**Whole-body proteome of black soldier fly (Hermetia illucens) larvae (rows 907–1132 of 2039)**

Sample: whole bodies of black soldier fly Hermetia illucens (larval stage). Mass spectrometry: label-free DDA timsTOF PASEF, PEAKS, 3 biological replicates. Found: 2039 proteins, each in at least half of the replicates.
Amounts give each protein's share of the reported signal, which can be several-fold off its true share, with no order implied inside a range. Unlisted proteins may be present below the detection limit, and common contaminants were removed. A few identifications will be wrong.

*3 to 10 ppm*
id,protein name
XP_037909173.1,actin-interacting protein 1 isoform X2
XP_037917359.1,alpha-amylase 1-like isoform X1
XP_037921039.1,isocitrate dehydrogenase
XP_037921733.1,dolichyl-diphosphooligosaccharide--protein glycosyltransferase 48 kDa subunit
XP_037923244.1,dolichyl-diphosphooligosaccharide--protein glycosyltransferase subunit 2

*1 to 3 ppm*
id,name
XP_037902618.1,60S ribosomal protein L44
XP_037902858.1,'S-methyl-5''-thioadenosine phosphorylase
XP_037902884.1,holotricin-3-like
XP_037902902.1,ras-like GTP-binding protein Rho1 isoform X2
XP_037902988.1,transmembrane protease serine 9-like
XP_037903096.1,prostaglandin reductase 1-like isoform X2
XP_037903221.1,proteasome subunit alpha type-5
XP_037903247.1,glutathione S-transferase 1-like
XP_037903455.1,carbonic anhydrase 2-like
XP_037903650.1,protein psiR-like isoform X3
XP_037903708.1,uncharacterized protein LOC119647035
XP_037903759.1,NADH dehydrogenase [ubiquinone] 1 subunit C2
XP_037903961.1,GTP-binding nuclear protein Ran
XP_037904177.1,RNA-binding protein Rsf1-like
XP_037904299.1,inositol monophosphatase 2-like
XP_037904344.1,eukaryotic translation initiation factor 3 subunit L
XP_037904418.1,alpha-soluble NSF attachment protein isoform X1
XP_037904525.1,fibrillin-3-like
XP_037904592.1,alanine--glyoxylate aminotransferase 2 mitochondrial
XP_037904610.1,chitin deacetylase 1 isoform X1
XP_037904651.1,adenylyl cyclase-associated protein 1 isoform X3
XP_037904668.1,failed axon connections isoform X2
XP_037904808.1,uncharacterized protein LOC119647761
XP_037904955.1,tubulin polymerization-promoting protein homolog isoform X2
XP_037904975.1,probable chitinase 10
XP_037905294.1,uncharacterized oxidoreductase YjmC
XP_037905302.1,eukaryotic peptide chain release factor subunit 1
XP_037905373.1,eukaryotic translation initiation factor 5B
XP_037905494.1,glutactin-like
XP_037905674.1,inositol monophosphatase 1
XP_037905853.1,cuticle protein-like
XP_037905920.1,brachyurin
XP_037906096.1,uncharacterized protein LOC119648416
XP_037906187.1,uncharacterized protein LOC119648493
XP_037906302.1,uncharacterized protein LOC119648605
XP_037906491.1,glutathione S-transferase 1-like
XP_037906505.1,ctenidin-3-like
XP_037906801.1,ATP-binding cassette sub-family G member 4
XP_037907246.1,isovaleryl-CoA dehydrogenase mitochondrial
XP_037907406.1,uncharacterized protein LOC119649364
XP_037907627.1,tyrosine--tRNA ligase cytoplasmic
XP_037907677.1,aldo-keto reductase family 1 member B1-like
XP_037907686.1,methanethiol oxidase-like
XP_037908110.1,multiple inositol polyphosphate phosphatase 1-like
XP_037908246.1,signal recognition particle receptor subunit beta
XP_037908275.1,proteasome subunit beta type-4
XP_037908442.1,vanin-like protein 1
XP_037908546.1,uncharacterized protein LOC119650099
XP_037908575.1,brachyurin-like
XP_037908596.1,endocuticle structural protein SgAbd-6-like
XP_037908599.1,UDP-glucose:glycoprotein glucosyltransferase
XP_037908606.1,brachyurin-like
XP_037908710.1,cAMP-dependent protein kinase type I regulatory subunit isoform X3
XP_037908824.1,uncharacterized protein LOC119650272
XP_037909044.1,heat shock protein 27-like
XP_037909350.1,zinc carboxypeptidase
XP_037909484.1,serine protease easter-like isoform X2
XP_037909639.1,carnitine O-acetyltransferase-like isoform X2
XP_037909663.1,sideroflexin-1-3
XP_037909822.1,mitochondrial dicarboxylate carrier isoform X2
XP_037909940.1,eukaryotic peptide chain release factor GTP-binding subunit ERF3A-like isoform X4
XP_037910093.1,protein D3-like isoform X1
XP_037910289.1,lysosomal alpha-mannosidase isoform X3
XP_037910300.1,uncharacterized protein LOC119651047
XP_037910399.1,zinc carboxypeptidase-like
XP_037910418.1,protein G12-like
XP_037910486.1,26S proteasome non-ATPase regulatory subunit 1
XP_037910560.1,protein G12-like isoform X3
XP_037910590.1,probable 26S proteasome non-ATPase regulatory subunit 3
XP_037910602.1,NADP-dependent malic enzyme
XP_037910745.1,ras-related protein Rab-11A
XP_037910938.1,uncharacterized protein LOC119651415
XP_037911098.1,probable prefoldin subunit 5
XP_037911186.1,probable cytochrome P450 9f2
XP_037911199.1,phosphotriesterase-related protein-like
XP_037911286.1,pupal cuticle protein Edg-84A-like
XP_037911335.1,very long-chain-fatty-acid--CoA ligase bubblegum-like
XP_037911533.1,eukaryotic translation initiation factor 3 subunit D
XP_037911694.1,ubiquitin carboxyl-terminal hydrolase isoform X2
XP_037911834.1,uncharacterized protein LOC119651990 isoform X1
XP_037911835.1,uncharacterized protein LOC119651990 isoform X2
XP_037911888.1,ATPase inhibitor A mitochondrial
XP_037912086.1,isochorismatase domain-containing protein 1-like
XP_037912361.1,zinc carboxypeptidase A 1-like
XP_037912369.1,peroxiredoxin-2 isoform X2
XP_037912604.1,uncharacterized protein LOC119652493
XP_037912697.1,protein croquemort
XP_037912763.1,protein CREG1-like
XP_037912777.1,aldo-keto reductase family 1 member B1-like
XP_037912792.1,proteasome subunit alpha type-6-like
XP_037912953.1,general odorant-binding protein 99a-like
XP_037912964.1,NADH dehydrogenase [ubiquinone] 1 beta subcomplex subunit 9-like
XP_037912992.1,larval cuticle protein A2B-like isoform X2
XP_037913005.1,cytochrome P450 6a8-like
XP_037913022.1,uncharacterized protein LOC119652781 isoform X2
XP_037913218.1,myosin regulatory light chain sqh
XP_037913476.1,uncharacterized protein LOC119653069
XP_037913685.1,integral membrane protein 2A
XP_037913854.1,farnesol dehydrogenase-like
XP_037913925.1,uncharacterized protein LOC119653420
XP_037913978.1,trehalase isoform X3
XP_037914057.1,delta-aminolevulinic acid dehydratase
XP_037914109.1,clustered mitochondria protein homolog
XP_037914197.1,maltase A3-like isoform X3
XP_037914198.1,maltase A3-like
XP_037914199.1,maltase A3-like
XP_037914470.1,protein 5NUC-like isoform X5
XP_037914755.1,ATP-dependent translocase ABCB1 isoform X4
XP_037914815.1,coatomer subunit delta
XP_037914921.1,cysteine--tRNA ligase cytoplasmic
XP_037914953.1,26S proteasome regulatory subunit 7
XP_037915262.1,proline dehydrogenase 1 mitochondrial isoform X3
XP_037915387.1,protein unzipped
XP_037915524.1,malonate--CoA ligase ACSF3 mitochondrial
XP_037915607.1,glyoxylate reductase/hydroxypyruvate reductase-like isoform X2
XP_037915733.1,calumenin-B isoform X2
XP_037915799.1,NPC intracellular cholesterol transporter 2 homolog a
XP_037915846.1,ras-related protein Rab-2A
XP_037915919.1,nucleolar protein 58
XP_037915937.1,beta-1 3-glucan-binding protein-like
XP_037915997.1,venom serine carboxypeptidase
XP_037916010.1,lipase member H-like
XP_037916090.1,apyrase-like
XP_037916200.1,trypsin delta-like
XP_037916352.1,1 4-alpha-glucan-branching enzyme
XP_037916496.1,mitochondrial 2-oxodicarboxylate carrier
XP_037916790.1,cytochrome P450 4d1-like
XP_037916980.1,eukaryotic translation initiation factor 3 subunit K
XP_037917046.1,proteasome subunit alpha type-4
XP_037917341.1,inositol oxygenase
XP_037917353.1,invertebrate-type lysozyme 3-like isoform X2
XP_037917411.1,carboxypeptidase D isoform X1
XP_037917477.1,eukaryotic translation initiation factor 2 subunit 1
XP_037917542.1,crustapain-like
XP_037917553.1,phenoloxidase-activating factor 2-like
XP_037917564.1,glyoxylate reductase/hydroxypyruvate reductase-like
XP_037917610.1,peptidyl-prolyl cis-trans isomerase Fkbp12
XP_037917729.1,60S ribosomal protein L27
XP_037917753.1,ribose-5-phosphate isomerase
XP_037917851.1,uncharacterized protein LOC119655818
XP_037917855.1,protein purity of essence
XP_037918138.1,histone H1-II-like
XP_037918187.1,argininosuccinate synthase
XP_037918341.1,trypsin-7-like
XP_037918388.1,60S ribosomal protein L34-like
XP_037918440.1,transmembrane protease serine 9-like
XP_037918458.1,eukaryotic translation initiation factor 5
XP_037918623.1,eukaryotic translation initiation factor 5A
XP_037918626.1,protein transport protein Sec31A isoform X2
XP_037919221.1,RNA-binding protein squid isoform X4
XP_037919243.1,obg-like ATPase 1
XP_037919608.1,protein obstructor-E
XP_037919783.1,E3 ubiquitin-protein ligase UBR1
XP_037919819.1,membrane-associated progesterone receptor component 1-like
XP_037919825.1,AMP deaminase 2 isoform X5
XP_037920052.1,26S proteasome regulatory subunit 10B
XP_037920099.1,dihydropyrimidine dehydrogenase
XP_037920105.1,membrane alanyl aminopeptidase isoform X2
XP_037920106.1,ctenidin-3-like
XP_037920156.1,peptide transporter family 1-like
XP_037920219.1,endocuticle structural glycoprotein SgAbd-2-like
XP_037920338.1,uncharacterized protein LOC119657489
XP_037920472.1,leucine--tRNA ligase cytoplasmic
XP_037920672.1,membrane-bound alkaline phosphatase-like
XP_037920673.1,myrosinase 1-like
XP_037920684.1,regucalcin-like isoform X3
XP_037920761.1,very-long-chain 3-oxoacyl-CoA reductase
XP_037920804.1,farnesyl pyrophosphate synthase-like
XP_037920931.1,probable alpha-aspartyl dipeptidase isoform X2
XP_037921095.1,NADH-quinone oxidoreductase subunit B 2
XP_037921103.1,NADH dehydrogenase [ubiquinone] 1 alpha subcomplex subunit 8
XP_037921134.1,mitochondrial amidoxime-reducing component 1-like
XP_037921197.1,vitellogenin-2-like
XP_037921239.1,aminoacylase-1-like
XP_037921700.1,protein stunted isoform X1
XP_037922174.1,cytochrome b-c1 complex subunit 6 mitochondrial
XP_037922217.1,phenoloxidase 2-like
XP_037922239.1,endocuticle structural glycoprotein SgAbd-8-like
XP_037922301.1,extended synaptotagmin-2 isoform X3
XP_037922392.1,dihydrolipoyllysine-residue succinyltransferase component of 2-oxoglutarate dehydrogenase complex mitochondrial
XP_037922404.1,signal recognition particle subunit SRP72
XP_037922410.1,circadian clock-controlled protein daywake-like
XP_037922598.1,eIF-2-alpha kinase activator GCN1 isoform X2
XP_037922695.1,leucine-rich repeat and immunoglobulin-like domain-containing nogo receptor-interacting protein 3
XP_037922753.1,thymus-specific serine protease-like
XP_037922768.1,gelsolin isoform X3
XP_037922796.1,myelin expression factor 2
XP_037922803.1,60S ribosomal protein L30
XP_037922963.1,dnaJ homolog subfamily C member 3
XP_037923177.1,xylulose kinase
XP_037923272.1,peptidoglycan-recognition protein LB-like
XP_037923342.1,probable fatty acid-binding protein
XP_037923343.1,PI-actitoxin-Aeq3c-like
XP_037923365.1,E3 UFM1-protein ligase 1 homolog
XP_037923469.1,fatty acid synthase
XP_037923577.1,importin-9 isoform X2
XP_037923662.1,short-chain specific acyl-CoA dehydrogenase mitochondrial
XP_037923872.1,myogenesis-regulating glycosidase-like
XP_037923911.1,probable glutamine--tRNA ligase
XP_037924053.1,UMP-CMP kinase
XP_037924064.1,homocysteine S-methyltransferase 1-like isoform X3
XP_037924363.1,uncharacterized protein LOC119660057
XP_037924448.1,elongation factor 1-alpha 2
XP_037924508.1,alpha-tocopherol transfer protein-like
XP_037924552.1,mesencephalic astrocyte-derived neurotrophic factor homolog
XP_037924573.1,proteasome subunit alpha type-2
XP_037924781.1,transmembrane protease serine 9-like
XP_037924891.1,alpha-N-acetylgalactosaminidase
XP_037925072.1,serine/threonine-protein phosphatase alpha-2 isoform isoform X2
XP_037925169.1,ribosome-binding protein 1 isoform X3
XP_037925247.1,hrp65 protein-like isoform X2
XP_037925566.1,Na(+)/H(+) exchange regulatory cofactor NHE-RF1
XP_037925847.1,26S proteasome non-ATPase regulatory subunit 12
XP_037925978.1,zinc-type alcohol dehydrogenase-like protein C1773.06c isoform X2
XP_037926001.1,N-alpha-acetyltransferase 15 NatA auxiliary subunit
XP_037926089.1,ADP-ribosylation factor 2
XP_037926145.1,ankyrin-3 isoform X3
XP_037926874.1,alpha-aminoadipic semialdehyde synthase mitochondrial
XP_037927086.1,myosin-2 essential light chain isoform X2
XP_037927117.1,ubiquitin-conjugating enzyme E2-17 kDa
XP_037927159.1,uncharacterized protein LOC119661761